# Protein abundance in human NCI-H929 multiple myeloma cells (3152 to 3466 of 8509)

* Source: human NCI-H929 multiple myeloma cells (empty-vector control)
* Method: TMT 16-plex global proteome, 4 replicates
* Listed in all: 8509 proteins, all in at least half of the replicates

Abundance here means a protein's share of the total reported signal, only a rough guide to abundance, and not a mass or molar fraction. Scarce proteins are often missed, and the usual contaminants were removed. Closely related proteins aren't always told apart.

3152. EDF1 — 87 ppm
3153. PKP4 — 86 ppm
3154. ATP6V0A2 — 86 ppm
3155. MBD3 — 86 ppm
3156. BEND3 — 86 ppm
3157. RNF25 — 86 ppm
3158. RPS28 — 86 ppm
3159. SPG11 — 86 ppm
3160. FGD3 — 86 ppm
3161. RALGAPB — 86 ppm
3162. ANXA11 — 86 ppm
3163. UIMC1 — 86 ppm
3164. LNPK — 86 ppm
3165. INTS10 — 86 ppm
3166. SCO2 — 86 ppm
3167. ZNF280D — 86 ppm
3168. DCUN1D5 — 86 ppm
3169. VTA1 — 86 ppm
3170. NOP16 — 86 ppm
3171. NDUFA5 — 86 ppm
3172. SACS — 86 ppm
3173. RBM45 — 85 ppm
3174. IRAK4 — 85 ppm
3175. ABCC1 — 85 ppm
3176. ZNF609 — 85 ppm
3177. C2orf49 — 85 ppm
3178. MICU1 — 85 ppm
3179. IKBIP — 85 ppm
3180. SH3BGRL2 — 85 ppm
3181. IKZF3 — 85 ppm
3182. NSA2 — 85 ppm
3183. SUGT1 — 85 ppm
3184. EFHD2 — 85 ppm
3185. KIFBP — 85 ppm
3186. PRR14L — 85 ppm
3187. ZFYVE9 — 85 ppm
3188. ANAPC4 — 85 ppm
3189. MRPL17 — 85 ppm
3190. CCDC117 — 85 ppm
3191. EMG1 — 85 ppm
3192. LRCH3 — 85 ppm
3193. RAD54L2 — 85 ppm
3194. PPIL2 — 85 ppm
3195. MIB1 — 85 ppm
3196. CPT1A — 85 ppm
3197. POC5 — 85 ppm
3198. ARFIP1 — 85 ppm
3199. CAMSAP2 — 85 ppm
3200. IST1 — 85 ppm
3201. ATP5IF1 — 85 ppm
3202. CSRP1 — 85 ppm
3203. PSD4 — 84 ppm
3204. MTHFR — 84 ppm
3205. CARNMT1 — 84 ppm
3206. GHITM — 84 ppm
3207. UXS1 — 84 ppm
3208. CEP43 — 84 ppm
3209. NAT1 — 84 ppm
3210. OSBPL2 — 84 ppm
3211. CASK — 84 ppm
3212. DPY19L1 — 84 ppm
3213. ENSA — 84 ppm
3214. ITGAL — 84 ppm
3215. HIRIP3 — 84 ppm
3216. PRPF18 — 84 ppm
3217. DMAP1 — 84 ppm
3218. ALKBH5 — 84 ppm
3219. TEX264 — 84 ppm
3220. VPS8 — 84 ppm
3221. TRIM24 — 84 ppm
3222. MANEA — 84 ppm
3223. MAP3K5 — 84 ppm
3224. MIOS — 84 ppm
3225. HDAC4 — 84 ppm
3226. FKBP9 — 84 ppm
3227. PPIL4 — 84 ppm
3228. USE1 — 84 ppm
3229. RNF14 — 84 ppm
3230. EED — 84 ppm
3231. TSC2 — 84 ppm
3232. EPN1 — 84 ppm
3233. SEC24B — 84 ppm
3234. COA7 — 84 ppm
3235. ABR — 83 ppm
3236. ABRAXAS2 — 83 ppm
3237. MT-ATP8 — 83 ppm
3238. ROBO1 — 83 ppm
3239. STX10 — 83 ppm
3240. PQBP1 — 83 ppm
3241. ASL — 83 ppm
3242. AAGAB — 83 ppm
3243. SLC26A6 — 83 ppm
3244. POU2F1 — 83 ppm
3245. SIL1 — 83 ppm
3246. SNX17 — 83 ppm
3247. TOP3B — 83 ppm
3248. CXXC1 — 83 ppm
3249. LANCL1 — 83 ppm
3250. H1-3 — 83 ppm
3251. STUB1 — 83 ppm
3252. NPC1 — 83 ppm
3253. APP — 83 ppm
3254. PDPK1/PDPK2P — 83 ppm
3255. CISD1 — 83 ppm
3256. INTS14 — 83 ppm
3257. TNIP1 — 83 ppm
3258. MAGT1 — 83 ppm
3259. HPDL — 83 ppm
3260. DENND4B — 83 ppm
3261. FN1 — 83 ppm
3262. SENP1 — 83 ppm
3263. RNF10 — 83 ppm
3264. COX17 — 83 ppm
3265. PLEKHA2 — 83 ppm
3266. NOM1 — 83 ppm
3267. PNPLA8 — 83 ppm
3268. PGRMC1 — 82 ppm
3269. BPNT2 — 82 ppm
3270. MRPS18C — 82 ppm
3271. PAXX — 82 ppm
3272. TGS1 — 82 ppm
3273. DEPTOR — 82 ppm
3274. PXN — 82 ppm
3275. REPIN1 — 82 ppm
3276. RAVER2 — 82 ppm
3277. CHEK2 — 82 ppm
3278. CCNB1 — 82 ppm
3279. CNNM4 — 82 ppm
3280. HCFC2 — 82 ppm
3281. MIEF1 — 82 ppm
3282. THTPA — 82 ppm
3283. PRIM1 — 82 ppm
3284. ATG5 — 82 ppm
3285. AGRN — 82 ppm
3286. ARNT — 82 ppm
3287. ENOPH1 — 82 ppm
3288. TSN — 82 ppm
3289. MECR — 82 ppm
3290. MAT2B — 82 ppm
3291. TRMT61B — 82 ppm
3292. ESS2 — 82 ppm
3293. RRP9 — 82 ppm
3294. TRIM47 — 82 ppm
3295. TECPR1 — 82 ppm
3296. CD320 — 82 ppm
3297. MAGEB1 — 82 ppm
3298. RPS21 — 82 ppm
3299. CEP152 — 82 ppm
3300. SCAMP1 — 82 ppm
3301. ARHGAP25 — 82 ppm
3302. ASH1L — 82 ppm
3303. CDC16 — 82 ppm
3304. RAD23A — 82 ppm
3305. FBXO30 — 81 ppm
3306. MAIP1 — 81 ppm
3307. ZNF830 — 81 ppm
3308. ALG2 — 81 ppm
3309. VIPAS39 — 81 ppm
3310. ACP6 — 81 ppm
3311. LSM14A — 81 ppm
3312. TUBB1 — 81 ppm
3313. WIPI1 — 81 ppm
3314. ANKRD44 — 81 ppm
3315. NTMT1 — 81 ppm
3316. DNAJB6 — 81 ppm
3317. RAB5A — 81 ppm
3318. TRIM4 — 81 ppm
3319. RAB22A — 81 ppm
3320. TTC4 — 81 ppm
3321. COMMD2 — 81 ppm
3322. PSMD5 — 81 ppm
3323. MFGE8 — 81 ppm
3324. PPFIBP2 — 81 ppm
3325. LMBRD2 — 81 ppm
3326. MPP1 — 81 ppm
3327. BDH1 — 81 ppm
3328. HSBP1 — 81 ppm
3329. GPS1 — 81 ppm
3330. ABHD10 — 81 ppm
3331. VPS16 — 81 ppm
3332. HAT1 — 81 ppm
3333. CEP85 — 81 ppm
3334. THAP12 — 81 ppm
3335. MRPS7 — 81 ppm
3336. DTD1 — 80 ppm
3337. DHPS — 80 ppm
3338. PTPN13 — 80 ppm
3339. RPUSD2 — 80 ppm
3340. LSM4 — 80 ppm
3341. CDK7 — 80 ppm
3342. GNPDA1 — 80 ppm
3343. ANKRD11 — 80 ppm
3344. BCKDK — 80 ppm
3345. KBTBD8 — 80 ppm
3346. AACS — 80 ppm
3347. TJP2 — 80 ppm
3348. SELENOF — 80 ppm
3349. SPAG7 — 80 ppm
3350. TRA2B — 80 ppm
3351. MIPEP — 80 ppm
3352. OSBPL3 — 80 ppm
3353. CCP110 — 80 ppm
3354. ALG9 — 80 ppm
3355. TEX2 — 80 ppm
3356. IQSEC1 — 80 ppm
3357. GTF3C2 — 80 ppm
3358. CUTA — 80 ppm
3359. BUB1 — 80 ppm
3360. TRAPPC12 — 80 ppm
3361. SHPRH — 80 ppm
3362. DUS2 — 80 ppm
3363. MARCHF5 — 80 ppm
3364. SETD1A — 80 ppm
3365. CRELD2 — 80 ppm
3366. APBA2 — 80 ppm
3367. DIP2C — 79 ppm
3368. TBC1D23 — 79 ppm
3369. CASP7 — 79 ppm
3370. KAT7 — 79 ppm
3371. UBFD1 — 79 ppm
3372. POGLUT1 — 79 ppm
3373. DDAH2 — 79 ppm
3374. LZIC — 79 ppm
3375. PFDN5 — 79 ppm
3376. BIRC2 — 79 ppm
3377. QKI — 79 ppm
3378. PHPT1 — 79 ppm
3379. GMPPB — 79 ppm
3380. ATAD3B — 79 ppm
3381. SENP7 — 79 ppm
3382. TWNK — 79 ppm
3383. SLC4A7 — 79 ppm
3384. HNRNPH3 — 79 ppm
3385. CLMN — 79 ppm
3386. PTCD1 — 79 ppm
3387. BRD8 — 79 ppm
3388. PDCD5 — 79 ppm
3389. EXOC6B — 79 ppm
3390. RPL19 — 79 ppm
3391. STK11IP — 79 ppm
3392. RIOK1 — 79 ppm
3393. PLS3 — 79 ppm
3394. WWC3 — 79 ppm
3395. SETD3 — 79 ppm
3396. PMS1 — 78 ppm
3397. AGPAT5 — 78 ppm
3398. AURKA — 78 ppm
3399. ISG15 — 78 ppm
3400. MAP3K1 — 78 ppm
3401. RHEB — 78 ppm
3402. PLEKHH3 — 78 ppm
3403. ZNF654 — 78 ppm
3404. TMEM43 — 78 ppm
3405. RPS6KA5 — 78 ppm
3406. RAB8A — 78 ppm
3407. CENPB — 78 ppm
3408. PREPL — 78 ppm
3409. IRAK1 — 78 ppm
3410. MIS18BP1 — 78 ppm
3411. TELO2 — 78 ppm
3412. SMTN — 78 ppm
3413. PLEKHA7 — 78 ppm
3414. SLC30A1 — 78 ppm
3415. ZKSCAN1 — 78 ppm
3416. RING1 — 78 ppm
3417. HINT2 — 78 ppm
3418. CBX1 — 78 ppm
3419. PPM1A — 78 ppm
3420. UBE2L6 — 78 ppm
3421. RPL7L1 — 78 ppm
3422. NDUFA12 — 78 ppm
3423. MAN2A2 — 77 ppm
3424. ATRIP — 77 ppm
3425. KIAA1191 — 77 ppm
3426. INTS8 — 77 ppm
3427. RPL28 — 77 ppm
3428. PPP6R1 — 77 ppm
3429. SNX19 — 77 ppm
3430. ARMC8 — 77 ppm
3431. REXO1 — 77 ppm
3432. EIF4E — 77 ppm
3433. CD74 — 77 ppm
3434. CAPZA2 — 77 ppm
3435. SDSL — 77 ppm
3436. BABAM2 — 77 ppm
3437. PCID2 — 77 ppm
3438. PI4K2B — 77 ppm
3439. PUS3 — 77 ppm
3440. COIL — 77 ppm
3441. GOSR2 — 77 ppm
3442. CEP290 — 77 ppm
3443. NARF — 77 ppm
3444. PIK3R1 — 77 ppm
3445. AAR2 — 77 ppm
3446. URI1 — 77 ppm
3447. S100A4 — 77 ppm
3448. METTL3 — 77 ppm
3449. GOLPH3L — 77 ppm
3450. METTL26 — 77 ppm
3451. MTCL2 — 77 ppm
3452. EXOC6 — 77 ppm
3453. DENND1A — 76 ppm
3454. SDE2 — 76 ppm
3455. TBC1D13 — 76 ppm
3456. HSPA13 — 76 ppm
3457. DCAF7 — 76 ppm
3458. CFAP298 — 76 ppm
3459. OSBPL1A — 76 ppm
3460. TRIM26 — 76 ppm
3461. DHRS7 — 76 ppm
3462. RARS2 — 76 ppm
3463. SCLT1 — 76 ppm
3464. FABP6 — 76 ppm
3465. HDAC7 — 76 ppm
3466. ERMP1 — 76 ppm